# PF3D7_0308100 – Zinc finger protein, putative in Plasmodium falciparum

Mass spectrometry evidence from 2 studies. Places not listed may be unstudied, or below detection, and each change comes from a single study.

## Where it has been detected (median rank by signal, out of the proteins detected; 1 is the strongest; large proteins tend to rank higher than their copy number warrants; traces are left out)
- gametocytes; rank 2200 of 4300 (1 study)
- cultured cells; rank 2300 of 3500 (1 study)

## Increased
- DPL deletion vs wild type, day 9, in Plasmodium falciparum IGP2 gametocytes in cultured human red blood cells: 1.7× (n=4)